== Protein composition of wild-type Arabidopsis thaliana leaf thylakoid membranes (rows 1–273 of 1095) ==

Thylakoid membranes were isolated from the leaves of wild-type Arabidopsis thaliana rosettes grown under short days and analysed by label-free shotgun proteomics. Thylakoids host the light reactions of photosynthesis. Photosystem II and photosystem I each consist of a core complex plus chlorophyll a/b-binding light-harvesting (LHCB/LHCA) antenna proteins, and the membrane also carries the cytochrome b6f complex and ATP synthase. These plants served as the wild-type reference for a mutant lacking the minor antenna protein LHCB4 (CP29).

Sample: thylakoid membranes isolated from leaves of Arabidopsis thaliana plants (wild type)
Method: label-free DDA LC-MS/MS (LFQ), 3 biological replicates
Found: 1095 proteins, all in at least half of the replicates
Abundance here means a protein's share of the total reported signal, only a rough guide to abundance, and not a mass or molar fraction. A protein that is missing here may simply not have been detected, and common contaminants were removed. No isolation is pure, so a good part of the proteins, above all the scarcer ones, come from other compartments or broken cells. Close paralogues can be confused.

psbC (Photosystem II CP43 reaction center protein): 4.9%; LHB1B2 (Chlorophyll a-b binding protein, chloroplastic): 4%; LHCB6 (Chlorophyll a-b binding protein, chloroplastic): 3.7%; atpA (ATP synthase subunit alpha, chloroplastic): 3.5%; psbE (Cytochrome b559 subunit alpha): 3.4%; psbD (Photosystem II D2 protein): 3.2%; PSBO1 (Oxygen-evolving enhancer protein 1-1, chloroplastic): 2.8%; psbA (Photosystem II protein D1): 2.8%; LHCB4.1 (Chlorophyll a-b binding protein CP29.1, chloroplastic): 2.7%; psbB (Photosystem II CP47 reaction center protein): 2.7%; atpB (ATP synthase subunit beta, chloroplastic): 2.5%; LHCB5 (Chlorophyll a-b binding protein CP26, chloroplastic): 2.2%; PSAN (Photosystem I reaction center subunit N, chloroplastic): 2.1%.
LHCB3 (Chlorophyll a-b binding protein 3, chloroplastic): 2%; PSAL (Photosystem I reaction center subunit XI, chloroplastic): 2%; PSAF (Photosystem I reaction center subunit III, chloroplastic): 2%; LHCA3 (Photosystem I chlorophyll a/b-binding protein 3-1, chloroplastic): 1.9%; LHCB4.2 (Chlorophyll a-b binding protein CP29.2, chloroplastic): 1.9%; LHCB2.2 (Chlorophyll a-b binding protein 2.2, chloroplastic): 1.9%; psbH (Photosystem II reaction center protein H): 1.9%; PSBP1 (Oxygen-evolving enhancer protein 2-1, chloroplastic): 1.9%; psaB (Photosystem I P700 chlorophyll a apoprotein A2): 1.8%; psaA (Photosystem I P700 chlorophyll a apoprotein A1): 1.8%; psaD1 (Photosystem I reaction center subunit II-1, chloroplastic): 1.6%; ATPC1 (ATP synthase gamma chain 1, chloroplastic): 1.4%; PSBR (Photosystem II 10 kDa polypeptide, chloroplastic): 1.3%.
PSAE1 (Photosystem I reaction center subunit IV A, chloroplastic): 1.2%; PDE334 (AT4g32260/F10M6_100): 1.1%; atpF (ATP synthase subunit b, chloroplastic): 1%; petA (Cytochrome f): 1%; petB (Cytochrome b6): 1%; ATPD (ATP synthase subunit delta, chloroplastic): 0.93%; PSBS (Photosystem II 22 kDa protein, chloroplastic): 0.9%; LHCA4 (Chlorophyll a-b binding protein 4, chloroplastic): 0.83%; PSBQ2 (Oxygen-evolving enhancer protein 3-2, chloroplastic): 0.77%; LHCB1.2/LHCB1.1 (Chlorophyll a-b binding protein 3, chloroplastic): 0.73%; LHB1B1 (Chlorophyll a-b binding protein, chloroplastic): 0.73%; PSBQ1 (Oxygen-evolving enhancer protein 3-1, chloroplastic): 0.7%; atpE (ATP synthase epsilon chain, chloroplastic): 0.69%.
PSBO2 (Oxygen-evolving enhancer protein 1-2, chloroplastic): 0.66%; LHCA2 (Photosystem I chlorophyll a/b-binding protein 2, chloroplastic): 0.47%; petC (Cytochrome b6-f complex iron-sulfur subunit, chloroplastic): 0.45%; LHCA1 (Chlorophyll a-b binding protein 6, chloroplastic): 0.4%; PSAK (Photosystem I reaction center subunit psaK, chloroplastic): 0.4%; FTSH2 (ATP-dependent zinc metalloprotease FTSH 2, chloroplastic): 0.37%; CAS (Calcium sensing receptor, chloroplastic): 0.37%; CURT1B (Protein CURVATURE THYLAKOID 1B, chloroplastic): 0.36%; psbF (Cytochrome b559 subunit beta): 0.34%; LFNR1 (Ferredoxin--NADP reductase, leaf isozyme 1, chloroplastic): 0.34%; CURT1A (Protein CURVATURE THYLAKOID 1A, chloroplastic): 0.34%; LOX2 (Lipoxygenase 2, chloroplastic): 0.32%; PSAG (Photosystem I reaction center subunit V, chloroplastic): 0.32%.
At3g12260 (NADH dehydrogenase [ubiquinone] 1 alpha subcomplex subunit 6): 0.31%; iRT-fusion-cRAP: 0.3%; RPL12C/RPL12A (Large ribosomal subunit protein bL12cx): 0.29%; RBCS-1A (Ribulose bisphosphate carboxylase small subunit 1A, chloroplastic): 0.28%; FTSH5 (ATP-dependent zinc metalloprotease FTSH 5, chloroplastic): 0.28%; PAP6 (Plastid-lipid-associated protein 6, chloroplastic): 0.27%; STR4 (Rhodanese-like domain-containing protein 4, chloroplastic): 0.26%; PSB27-1 (Photosystem II repair protein PSB27-H1, chloroplastic): 0.24%; PSAH1/PSAH2 (Photosystem I reaction center subunit VI-1, chloroplastic): 0.23%; LFNR2 (Ferredoxin--NADP reductase, leaf isozyme 2, chloroplastic): 0.22%; rbcL (Ribulose bisphosphate carboxylase large chain): 0.22%; At1g54780 (UPF0603 protein At1g54780, chloroplastic): 0.21%; At4g02530 (Thylakoid lumenal 16.5 kDa protein, chloroplastic): 0.2%.
RIQ1 (Wiskott-aldrich syndrome family protein, putative (DUF1118)): 0.2%; PTAC16 (Protein PLASTID TRANSCRIPTIONALLY ACTIVE 16, chloroplastic): 0.2%; At4g13500 (At4g13500): 0.2%; PGRL1A (PGR5-like protein 1A, chloroplastic): 0.18%; petD (Cytochrome b6-f complex subunit 4): 0.18%; DRT112 (Plastocyanin major isoform, chloroplastic): 0.17%; RCA (Ribulose bisphosphate carboxylase/oxygenase activase, chloroplastic): 0.17%; PGR5 (Protein PROTON GRADIENT REGULATION 5, chloroplastic): 0.16%; CYP74A (Allene oxide synthase, chloroplastic): 0.16%; TL29 (Thylakoid lumenal 29 kDa protein, chloroplastic): 0.16%; PSAE2 (Photosystem I reaction center subunit IV B, chloroplastic): 0.16%; At1g21500 (F24J8.11 protein): 0.16%; STR9 (Rhodanese-like domain-containing protein 9, chloroplastic): 0.15%.
MPH1 (Protein MAINTENANCE OF PSII UNDER HIGH LIGHT 1): 0.15%; F13I12.120 (Thylakoid soluble phosphoprotein): 0.15%; CHLP (Geranylgeranyl diphosphate reductase, chloroplastic): 0.15%; atpI (ATP synthase subunit a, chloroplastic): 0.14%; PSB33 (Rieske (2Fe-2S) domain-containing protein): 0.14%; ENH1 (Rubredoxin family protein): 0.14%; psaC (Photosystem I iron-sulfur center): 0.13%; SHM1 (Serine hydroxymethyltransferase 1, mitochondrial): 0.13%; FKBP13 (Peptidyl-prolyl cis-trans isomerase FKBP13, chloroplastic): 0.13%; GDH3 (Glycine cleavage system H protein 3, mitochondrial): 0.13%; GLDP1 (Glycine dehydrogenase (decarboxylating) 1, mitochondrial): 0.12%; PNSL5 (Photosynthetic NDH subunit of lumenal location 5, chloroplastic): 0.11%; CRD1 (Magnesium-protoporphyrin IX monomethyl ester [oxidative] cyclase, chloroplastic): 0.11%.
At4g02010 (AT4g02010/T10M13_2): 0.11%; FBA1 (Fructose-bisphosphate aldolase 1, chloroplastic): 0.11%; F21F14.40 (AT3g61870/F21F14_40): 0.11%; GDH1 (Glycine cleavage system H protein 1, mitochondrial): 0.11%; GLO1 (Glycolate oxidase 1): 0.1%; OHP2 (Light-harvesting complex-like protein OHP2, chloroplastic): 0.1%; GDCST (Aminomethyltransferase, mitochondrial): 0.1%; TGG1 (Myrosinase 1): 0.097%; TIC62 (Protein TIC 62, chloroplastic): 0.095%; AAC1 (ADP,ATP carrier protein 1, mitochondrial): 0.094%; AOC2 (Allene oxide cyclase 2, chloroplastic): 0.093%; PORB (Protochlorophyllide reductase B, chloroplastic): 0.092%; FBA2 (Fructose-bisphosphate aldolase 2, chloroplastic): 0.091%.
PSBT (Photosystem II 5 kDa protein, chloroplastic): 0.089%; HCF244 (Protein HIGH CHLOROPHYLL FLUORESCENCE PHENOTYPE 244, chloroplastic): 0.085%; HCF136 (Photosystem II stability/assembly factor HCF136, chloroplastic): 0.084%; PAP1 (Probable plastid-lipid-associated protein 1, chloroplastic): 0.082%; At5g08670/At5g08690/At5g08680 (ATP synthase subunit beta-1, mitochondrial): 0.08%; PPL1 (PsbP-like protein 1, chloroplastic): 0.075%; OEP6 (At3g63160): 0.074%; YCF37 (At2g23670/F26B6.32): 0.072%; ndhH (NAD(P)H-quinone oxidoreductase subunit H, chloroplastic): 0.071%; CAT3 (Catalase-3): 0.071%; PAP3 (Probable plastid-lipid-associated protein 3, chloroplastic): 0.069%; STR11 (Rhodanese-like domain-containing protein 11, chloroplastic): 0.068%; AOC1 (Allene oxide cyclase 1, chloroplastic): 0.066%.
RPS1 (Small ribosomal subunit protein bS1c): 0.065%; atpH (ATP synthase subunit c, chloroplastic): 0.064%, detected in 2 of 3; At1g53240 (Malate dehydrogenase 1, mitochondrial): 0.064%; GBSS1 (Granule-bound starch synthase 1, chloroplastic/amyloplastic): 0.064%; PORC (Protochlorophyllide reductase C, chloroplastic): 0.064%; FTSH1 (ATP-dependent zinc metalloprotease FTSH 1, chloroplastic): 0.063%; PAP4 (Probable plastid-lipid-associated protein 4, chloroplastic): 0.062%; F11M15.26 (At1g51400/F5D21_10): 0.06%; LPD1 (Dihydrolipoyl dehydrogenase 1, mitochondrial): 0.059%; EGY2 (Probable zinc metalloprotease EGY2, chloroplastic): 0.059%; LHCB4.3 (Chlorophyll a-b binding protein CP29.3, chloroplastic): 0.059%; PNSB1 (Photosynthetic NDH subunit of subcomplex B 1, chloroplastic): 0.058%; LIL3.1 (Light-harvesting complex-like protein 3 isotype 1, chloroplastic): 0.058%.
PRXQ (Peroxiredoxin Q, chloroplastic): 0.058%; rpl16 (Large ribosomal subunit protein uL16c): 0.058%; RPL1 (Large ribosomal subunit protein uL1c): 0.056%; CURT1C (Protein CURVATURE THYLAKOID 1C, chloroplastic): 0.056%; THF1 (Protein THYLAKOID FORMATION 1, chloroplastic): 0.055%; CHLG (Chlorophyll synthase, chloroplastic): 0.054%; PNSL1 (Photosynthetic NDH subunit of lumenal location 1, chloroplastic): 0.053%; rps8 (Small ribosomal subunit protein uS8c): 0.052%; FTSH8 (ATP-dependent zinc metalloprotease FTSH 8, chloroplastic): 0.052%; GAPA1 (Glyceraldehyde-3-phosphate dehydrogenase GAPA1, chloroplastic): 0.051%; PPOX1 (Protoporphyrinogen oxidase 1, chloroplastic): 0.05%; FKBP16-4 (Peptidyl-prolyl cis-trans isomerase FKBP16-4, chloroplastic): 0.05%; FKBP16-3 (Peptidyl-prolyl cis-trans isomerase FKBP16-3, chloroplastic): 0.049%.
MNJ8.18 (AT5g37360/MNJ8_150): 0.049%; At3g59780 (Rhodanese/Cell cycle control phosphatase superfamily protein): 0.049%; CYP38 (Peptidyl-prolyl cis-trans isomerase CYP38, chloroplastic): 0.048%; TUFA (Elongation factor Tu, chloroplastic): 0.048%; ndhN (NAD(P)H-quinone oxidoreductase subunit N, chloroplastic): 0.047%; APE1 (Acclimation of photosynthesis to environment): 0.046%; rps5 (Small ribosomal subunit protein uS5c): 0.046%; TL17 (Thylakoid lumenal 17.4 kDa protein, chloroplastic): 0.046%; ndhS (NAD(P)H-quinone oxidoreductase subunit S, chloroplastic): 0.045%; STR10 (Rhodanese-like domain-containing protein 10): 0.045%; RPL5 (Large ribosomal subunit protein uL5c): 0.045%; BCA1 (Beta carbonic anhydrase 1, chloroplastic): 0.045%; GGAT1 (Glutamate--glyoxylate aminotransferase 1): 0.045%.
ycf4 (Photosystem I assembly protein Ycf4): 0.044%; CHLM (Magnesium protoporphyrin IX methyltransferase, chloroplastic): 0.044%; At5g47190 (Large ribosomal subunit protein bL19cy): 0.043%; APC8 (Anaphase-promoting complex subunit 8): 0.042%; PAP8 (Probable plastid-lipid-associated protein 8, chloroplastic): 0.042%; At4g27700 (Rhodanese-like domain-containing protein 14, chloroplastic): 0.042%; CP29B (RNA-binding protein CP29B, chloroplastic): 0.042%; At1g14345 (NAD(P)-linked oxidoreductase superfamily protein): 0.041%; RPL9 (Large ribosomal subunit protein bL9c): 0.041%; At2g34460 (Uncharacterized protein At2g34460, chloroplastic): 0.04%; PNSB4 (Photosynthetic NDH subunit of subcomplex B 4, chloroplastic): 0.039%; ARGAH2 (Arginase 2, chloroplastic/mitochondrial): 0.039%; rps4 (Small ribosomal subunit protein uS4c): 0.039%.
PNSL3 (Photosynthetic NDH subunit of lumenal location 3, chloroplastic): 0.038%; RPL11 (Large ribosomal subunit protein uL11c): 0.038%; PNSL4 (Photosynthetic NDH subunit of lumenal location 4, chloroplastic): 0.037%; PNSB2 (Photosynthetic NDH subunit of subcomplex B 2, chloroplastic): 0.037%; RPL6 (Large ribosomal subunit protein uL6c): 0.036%; RBG7 (Glycine-rich RNA-binding protein 7): 0.036%; PSRP5 (Large ribosomal subunit protein cL37): 0.036%; RPS17 (Small ribosomal subunit protein uS17c): 0.035%; VTE3 (2-methyl-6-phytyl-1,4-hydroquinone methyltransferase, chloroplastic): 0.035%; GLDP2 (Glycine dehydrogenase (decarboxylating) 2, mitochondrial): 0.035%; RPL10 (Large ribosomal subunit protein uL10c): 0.035%; FKBP17-2 (Peptidyl-prolyl cis-trans isomerase FKBP17-2, chloroplastic): 0.035%; PMDH2 (Malate dehydrogenase 2, peroxisomal): 0.034%.
RPL3A (Large ribosomal subunit protein uL3c): 0.034%; MED24.18 (Thioredoxin family protein): 0.034%; LHCA6 (Photosystem I chlorophyll a/b-binding protein 6, chloroplastic): 0.034%; rps3 (Small ribosomal subunit protein uS3c): 0.034%; FLU (Protein FLUORESCENT IN BLUE LIGHT, chloroplastic): 0.034%; PAP13 (Probable plastid-lipid-associated protein 13, chloroplastic): 0.033%; DEGP1 (Protease Do-like 1, chloroplastic): 0.033%; MFP1 (MAR-binding filament-like protein 1): 0.033%; ndhI (NAD(P)H-quinone oxidoreductase subunit I, chloroplastic): 0.033%; ARASP2 (Probable membrane metalloprotease ARASP2, chloroplastic): 0.033%; At2g21960 (Expressed protein): 0.033%; ndhF (NAD(P)H-quinone oxidoreductase subunit 5, chloroplastic): 0.033%; ndhA (NAD(P)H-quinone oxidoreductase subunit 1, chloroplastic): 0.033%.
RBCS-3B/RBCS-2B (Ribulose bisphosphate carboxylase small subunit 3B, chloroplastic): 0.033%; ABC1K3 (Protein ACTIVITY OF BC1 COMPLEX KINASE 3, chloroplastic): 0.032%; ZEP (Zeaxanthin epoxidase, chloroplastic): 0.032%; GLT1 (Glutamate synthase 1 [NADH], chloroplastic): 0.031%, detected in 2 of 3; RPL27 (Large ribosomal subunit protein bL27c): 0.031%; TPT (Triose phosphate/phosphate translocator TPT, chloroplastic): 0.031%; AGT1 (Serine--glyoxylate aminotransferase): 0.031%; PAP12 (Probable plastid-lipid-associated protein 12, chloroplastic): 0.031%; PAP9 (Probable plastid-lipid-associated protein 9, chloroplastic): 0.031%; At5g14910 (AT5g14910/F2G14_30): 0.031%; PSRP2 (Small ribosomal subunit protein cS22): 0.031%; STN7 (Serine/threonine-protein kinase STN7, chloroplastic): 0.031%; APXT (L-ascorbate peroxidase T, chloroplastic): 0.03%.
At3g12345 (FKBP-type peptidyl-prolyl cis-trans isomerase): 0.03%; MPT3 (Mitochondrial phosphate carrier protein 3, mitochondrial): 0.03%; CYSC1 (Bifunctional L-3-cyanoalanine synthase/cysteine synthase C1, mitochondrial): 0.03%; RPL4 (Large ribosomal subunit protein uL4c): 0.03%; rpl2-A (Large ribosomal subunit protein uL2cz/uL2cy): 0.03%; rps7-A (Small ribosomal subunit protein uS7cz/uS7cy): 0.029%; CAO (Chlorophyllide a oxygenase, chloroplastic): 0.029%; A2/A4/A3/… (Elongation factor 1-alpha 2): 0.029%; MPPbeta (Probable mitochondrial-processing peptidase subunit beta, mitochondrial): 0.029%; SOQ1 (Protein SUPPRESSOR OF QUENCHING 1, chloroplastic): 0.029%; At3g52300 (ATP synthase subunit d, mitochondrial): 0.029%; PLAT1 (PLAT domain-containing protein 1): 0.029%; CCB1 (Protein COFACTOR ASSEMBLY OF COMPLEX C SUBUNIT B CCB1, chloroplastic): 0.029%.
PSAD2 (Photosystem I reaction center subunit II-2, chloroplastic): 0.028%; rpl14 (Large ribosomal subunit protein uL14c): 0.028%; CYP26-2 (Peptidyl-prolyl cis-trans isomerase CYP26-2, chloroplastic): 0.028%; At2g05310 (Expressed protein): 0.028%; Y3IP1 (Ycf3-interacting protein 1, chloroplastic): 0.028%; ndhO (NAD(P)H-quinone oxidoreductase subunit O, chloroplastic): 0.027%; CYP37 (Peptidyl-prolyl cis-trans isomerase CYP37, chloroplastic): 0.027%; GLO2 (Glycolate oxidase 2): 0.027%; HCF173 (Protein HIGH CHLOROPHYLL FLUORESCENCE PHENOTYPE 173, chloroplastic): 0.026%; PNSL2 (Photosynthetic NDH subunit of lumenal location 2, chloroplastic): 0.026%; PPD6 (PsbP domain-containing protein 6, chloroplastic): 0.026%; RPS6 (Small ribosomal subunit protein bS6c): 0.026%; At5g13450 (ATP synthase subunit O, mitochondrial): 0.026%.
DTC (Mitochondrial dicarboxylate/tricarboxylate transporter DTC): 0.025%; RBG8 (Glycine-rich RNA-binding protein 8): 0.025%; rps15 (Small ribosomal subunit protein uS15c): 0.025%; RPL15 (Large ribosomal subunit protein uL15c): 0.025%; At5g51010 (Rubredoxin-like superfamily protein): 0.025%; At5g22880/At3g46030/At1g07790/… (Histone H2B.10): 0.024%; At1g54500 (At1g54500/F20D21_31): 0.024%; PGRL1B (PGR5-like protein 1B, chloroplastic): 0.024%; At2g44920 (Thylakoid lumenal 15 kDa protein 1, chloroplastic): 0.024%; YCF54 (Protein YCF54, chloroplastic): 0.024%; At5g42765 (Plasma membrane fusion protein): 0.024%; ndhU (NAD(P)H-quinone oxidoreductase subunit U, chloroplastic): 0.023%; MRH10.13 (HAD superfamily, subfamily IIIB acid phosphatase): 0.023%.
At4g20750 (NAD(P)-binding Rossmann-fold superfamily protein): 0.023%; ALB3 (Inner membrane protein ALBINO3, chloroplastic): 0.023%; VDAC3 (Mitochondrial outer membrane protein porin 3): 0.023%; PSAO (Photosystem I subunit O): 0.023%; PIFI (Protein POST-ILLUMINATION CHLOROPHYLL FLUORESCENCE INCREASE, chloroplastic): 0.023%; RPS20 (Small ribosomal subunit protein bS20c): 0.023%; NDPK3/NDK4 (Nucleoside diphosphate kinase III, chloroplastic/mitochondrial): 0.023%; PYG7 (Tetratricopeptide repeat domain-containing protein PYG7, chloroplastic): 0.023%; GAUT6 (Probable galacturonosyltransferase 6): 0.022%; ATP4 (ATP synthase protein MI25): 0.022%; HBP5 (SOUL heme-binding family protein): 0.022%; PETs (Polyprotein of EF-Ts, chloroplastic): 0.022%; ndhM (NAD(P)H-quinone oxidoreductase subunit M, chloroplastic): 0.022%.
rps19 (Small ribosomal subunit protein uS19c): 0.022%; FIP (AT5g02160): 0.022%; At1g07660 (Histone H4): 0.022%; RPS13 (Small ribosomal subunit protein uS13c): 0.022%; PIP1-1/PIP1-3/PIP1.4 (Aquaporin PIP1-1): 0.022%; F26O13.150 (AT3g51510/F26O13_150): 0.022%; AGD6 (Probable ADP-ribosylation factor GTPase-activating protein AGD6): 0.021%, detected in 2 of 3; RPL17 (Large ribosomal subunit protein bL17c): 0.021%; HPR (Glycerate dehydrogenase HPR, peroxisomal): 0.021%; At2g27730 (Uncharacterized protein At2g27730, mitochondrial): 0.021%; DVR (Divinyl chlorophyllide a 8-vinyl-reductase, chloroplastic): 0.02%; GAPB (Glyceraldehyde-3-phosphate dehydrogenase GAPB, chloroplastic): 0.02%; LPA3 (Protein LPA3): 0.02%.

The top of the list is made up almost entirely of the membrane's photosynthetic machinery: photosystem II core subunits (CP43, CP47, D1, D2, cytochrome b559), the LHCII and minor antenna proteins, photosystem I subunits, and the chloroplast ATP synthase. Both CP29 isoforms (LHCB4.1 and LHCB4.2) rank high, which fits the role of this antenna in wild-type photosystem II supercomplexes. Mitochondrial proteins and most stromal proteins appear only at trace levels, consistent with a fairly clean membrane preparation. The stromal lipoxygenase LOX2 is a modest exception.